# ATP-binding cassette sub-family F member 3 (Abcf3) in Rattus norvegicus

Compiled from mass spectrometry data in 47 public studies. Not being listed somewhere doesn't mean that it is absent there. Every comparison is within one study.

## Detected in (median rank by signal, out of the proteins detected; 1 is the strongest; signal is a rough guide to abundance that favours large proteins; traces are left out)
  spermatids — rank 690 of 4200 (1 study)
  spermatocytes — rank 950 of 4300 (1 study)
  PC12 cells — rank 1100 of 2900 (2 studies, 970 to 1200)
  heart primordium — rank 2000 of 7200 (1 study)
  RCS cells — rank 1400 of 3400 (1 study)
  neurointermediate lobe of pituitary — rank 2000 of 7400 (2 studies, 1800 to 2300)
  primitive heart tube — rank 2000 of 7100 (1 study)
  INS-1 cells — rank 1800 of 5000 (1 study)
  spinal cord — rank 2100 of 6200 (3 studies, 1100 to 3100)
  cardiomyocytes — rank 1700 of 4200 (2 studies, 1400 to 2000)
  INS-1E cells — rank 2700 of 10000 (1 study)
  cardiac fibroblasts — rank 1500 of 2800 (1 study)
  INS-1 832/13 cells — rank 1600 of 3200 (1 study)
  left ventricle — rank 2200 of 5400 (1 study)
  trigeminal ganglion — rank 2100 of 4800 (1 study)
  cultured neuronal cells — rank 2400 of 6300 (1 study)
  NR8383 cells — rank 2400 of 6000 (1 study)
  hippocampus — rank 2800 of 8000 (3 studies, 2500 to 5400)
  testis — rank 1800 of 3000 (4 studies, 1300 to 2100)
  right ventricle — rank 2400 of 5300 (1 study)
  heart — rank 2300 of 4600 (5 studies, 1200 to 3100)
  Sertoli cells — rank 2300 of 4400 (1 study)
  heart left ventricle — rank 2100 of 3600 (2 studies, 2000 to 2200)
  astrocytes — rank 2200 of 3700 (1 study)
  lateral septum — rank 2300 of 3800 (1 study)
  left atrium — rank 2800 of 5600 (1 study)
  right atrium — rank 2900 of 5700 (1 study)
  prostate — rank 2400 of 3900 (1 study)
  liver — rank 2500 of 4100 (3 studies, 2000 to 2900)
  medial prefrontal cortex — rank 2600 of 4500 (1 study)
  submandibular gland — rank 2900 of 4700 (1 study)
  kidney — rank 3700 of 7600 (2 studies, 3700 to 3800)
  kidney tubules — rank 3300 of 5900 (1 study)
  cortical neurons — rank 3200 of 4700 (1 study)
  bone marrow mesenchymal stromal cells — rank 4000 of 7300 (1 study)
  nucleus accumbens — rank 3600 of 5900 (2 studies, 2400 to 4800)
  cerebellar white matter — rank 3400 of 4900 (1 study)
  frontal cortex — rank 4500 of 6700 (1 study)

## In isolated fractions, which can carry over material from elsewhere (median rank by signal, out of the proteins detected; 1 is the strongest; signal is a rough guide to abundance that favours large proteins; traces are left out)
  INS-1E cells, cytoplasm — rank 1800 of 6800 (1 study)

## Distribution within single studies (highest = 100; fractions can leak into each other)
  testis 100, skeletal muscle 55, kidney 32, lung 25
  fractions of INS-1E cells: cytoplasm 100, whole 58, membranes 25, nucleus 12

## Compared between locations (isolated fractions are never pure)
  membrane fraction vs total lysate [Rattus norvegicus INS-1E cells]: 2.7× lower (n=3)
  nucleus vs total lysate [Rattus norvegicus INS-1E cells]: 5× lower (n=3)
  left atrium vs left ventricle [heart tissue of rats]: 1.8× lower (n=3)
  testis vs kidney [Rattus norvegicus]: 3.3× higher (n=4)